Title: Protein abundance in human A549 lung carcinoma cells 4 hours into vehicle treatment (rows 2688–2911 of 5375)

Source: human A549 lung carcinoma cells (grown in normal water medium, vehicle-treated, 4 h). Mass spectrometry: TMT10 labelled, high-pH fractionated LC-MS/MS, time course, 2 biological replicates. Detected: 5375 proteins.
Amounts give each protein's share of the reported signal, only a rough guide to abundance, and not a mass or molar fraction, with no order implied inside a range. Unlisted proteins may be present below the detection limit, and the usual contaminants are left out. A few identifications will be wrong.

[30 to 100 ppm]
AAR2 [Q9Y312]; AARS2 [Q5JTZ9]; ABCB6 [Q9NP58]; ACAA1 [P09110]; ACADSB [P45954]; ADPRS [Q9NX46]; AGMAT [Q9BSE5]; ALKBH6 [Q3KRA9]; ANPEP [P15144]; AP1S1 [P61966]; AP2S1 [P53680]; APTX [Q7Z2E3]; ARF5 [P84085]; ARFGAP3 [Q9NP61]; ARL2BP [Q9Y2Y0]; ARPC4 [P59998]; ATP5IF1 [Q9UII2]; BCL2L1 [Q07817]; BPNT2 [Q9NX62]; BRCC3 [P46736]; BRD8 [Q9H0E9]; BYSL [Q13895]; C11orf98 [E9PRG8].
CA12 [O43570]; CADM1 [Q9BY67]; CARM1 [Q86X55]; CBFB [Q13951]; CCDC93 [Q567U6]; CD2BP2 [O95400]; CENPV [Q7Z7K6]; CHD2 [O14647]; CHURC1-FNTB [B4DL54]; CMBL [Q96DG6]; CNOT10 [Q9H9A5]; COG5 [Q9UP83]; COMMD5 [Q9GZQ3]; COX5A [P20674]; CUX1 [P39880]; CYBA [P13498]; DCAF1 [Q9Y4B6]; DCTN5 [Q9BTE1]; DCUN1D5 [Q9BTE7]; DDHD1 [Q8NEL9]; DDX51 [Q8N8A6]; DIAPH3 [Q9NSV4]; DLG5 [Q8TDM6].
DSG2 [Q14126]; DSN1 [Q9H410]; ECD [O95905]; EEF1A2 [Q05639]; EHBP1L1 [Q8N3D4]; EIF2B3 [Q9NR50]; EIF2B5 [Q13144]; EIF4E2 [O60573]; EMC4 [Q5J8M3]; EMC8 [O43402]; ETNK1 [Q9HBU6]; EXOSC1 [Q9Y3B2]; EXT2 [Q93063]; F11R [Q9Y624]; FADS1 [O60427]; FAHD1 [Q6P587]; FCF1 [Q9Y324]; FGF2 [P09038]; FMR1 [Q06787]; FNDC3B [Q53EP0]; FNTA [P49354]; FOSL1 [P15407]; GAR1 [Q9NY12].
GATAD2B [Q8WXI9]; GATB [O75879]; GDAP1 [Q8TB36]; GEMIN2 [O14893]; GMPR2 [Q9P2T1]; GOLIM4 [O00461]; GORASP2 [Q9H8Y8]; GSTM3 [P21266]; HDDC3 [Q8N4P3]; HSPG2 [P98160]; HYDIN [Q4G0P3]; IKBKB [O14920]; IMP3 [Q9NV31]; IMP4 [Q96G21]; INA [Q16352]; IVNS1ABP [Q9Y6Y0]; KDM2A [Q9Y2K7]; KIDINS220 [Q9ULH0]; KPNA6 [O60684]; LARP7 [Q4G0J3]; LARS2 [Q15031]; LGMN [Q99538]; LUC7L [Q9NQ29].
MAK16 [Q9BXY0]; MARK2 [Q7KZI7]; MAVS [Q7Z434]; MED1 [Q15648]; METTL3 [Q86U44]; MMTAG2 [Q9BU76]; MRPL10 [Q7Z7H8]; MRPL24 [Q96A35]; MRPL28 [Q13084]; MRPL34 [Q9BQ48]; MRPL35 [Q9NZE8]; MRPL44 [Q9H9J2]; MRPL54 [Q6P161]; MRPS12 [O15235]; MRPS14 [O60783]; MRPS25 [P82663]; MRPS6 [P82932]; MTIF2 [P46199]; MTPAP [Q9NVV4]; MTX2 [O75431]; MYL6B [P14649]; NDUFA13 [Q9P0J0]; NDUFA6 [P56556].
NDUFAB1 [O14561]; NDUFAF4 [Q9P032]; NDUFB9 [Q9Y6M9]; NIT1 [Q86X76]; NME4 [O00746]; NMRAL1 [Q9HBL8]; NOL9 [Q5SY16]; NR0B1 [P51843]; NSD1 [Q96L73]; NSMCE3 [Q96MG7]; NSRP1 [Q9H0G5]; NTMT1 [Q9BV86]; NTPCR [Q9BSD7]; NUDT9 [Q9BW91]; NUP35 [Q8NFH5]; NUTF2 [P61970]; OARD1 [Q9Y530]; OGFR [Q9NZT2]; ORC4 [O43929]; OTUD4 [Q01804]; PAK1IP1 [Q9NWT1]; PATL1 [Q86TB9]; PCF11 [O94913].
PDE4D [Q08499]; PEX19 [P40855]; PHPT1 [Q9NRX4]; PIGK [Q92643]; PINX1 [Q96BK5]; PNO1 [Q9NRX1]; PODXL [O00592]; POLDIP2 [Q9Y2S7]; PPAN [Q9NQ55]; PPP1R13L [Q8WUF5]; PPP4R1 [Q8TF05]; PREB [Q9HCU5]; PSD3 [Q9NYI0]; PTRHD1 [Q6GMV3]; PURA [Q00577]; PYCR2 [Q96C36]; RABGGTB [P53611]; RAPGEF6 [Q8TEU7]; RBM5 [P52756]; RFC3 [P40938]; RNASEH2B [Q5TBB1]; RNF113A [O15541]; RNF13 [O43567].
RNF214 [Q8ND24]; RNF25 [Q96BH1]; RPL38 [P63173]; RRP7A [Q9Y3A4]; SCYL1 [Q96KG9]; SETD3 [Q86TU7]; SLC1A4 [P43007]; SLMAP [Q14BN4]; SMARCB1 [Q12824]; SNAP23 [O00161]; SOAT1 [P35610]; SORBS3 [O60504]; SP100 [P23497]; SPAST [Q9UBP0]; SPCS3 [P61009]; SPDL1 [Q96EA4]; SPG21 [Q9NZD8]; SRRM1 [Q8IYB3]; SSR3 [Q9UNL2]; STAM [Q92783]; STAM2 [O75886]; STAT5B/STAT5A [P51692]; SUMO1 [P63165].
SUPT4H1 [P63272]; SYF2 [O95926]; SYPL1 [Q16563]; TAP1 [Q03518]; TBC1D13 [Q9NVG8]; TCEAL4 [Q96EI5]; TGS1 [Q96RS0]; THADA [Q6YHU6]; TIGAR [Q9NQ88]; TIMMDC1 [Q9NPL8]; TM9SF2 [Q99805]; TMED9 [Q9BVK6]; TMEM230 [Q96A57]; TMEM41B [Q5BJD5]; TNPO3 [Q9Y5L0]; TP53RK [Q96S44]; TRIM21 [P19474]; TRIR [Q9BQ61]; TST [Q16762]; TTC5 [Q8N0Z6]; TUT7 [Q5VYS8]; TXNRD2 [Q9NNW7]; UBE2L6 [O14933].
UBE2T [Q9NPD8]; UNG [P13051]; UPF2 [Q9HAU5]; USP24 [Q9UPU5]; VAC14 [Q08AM6]; VIRMA [Q69YN4]; VPS25 [Q9BRG1]; VTI1B [Q9UEU0]; WASHC5 [Q12768]; WDR4 [P57081]; WWC1 [Q8IX03]; ZC3HC1 [Q86WB0]; ZDHHC17 [Q8IUH5]; ZFYVE16 [Q7Z3T8]; ZNF512 [Q96ME7]; ZNG1B/ZNG1C/ZNG1A/… [Q8IUF1]; ZNHIT6 [Q9NWK9].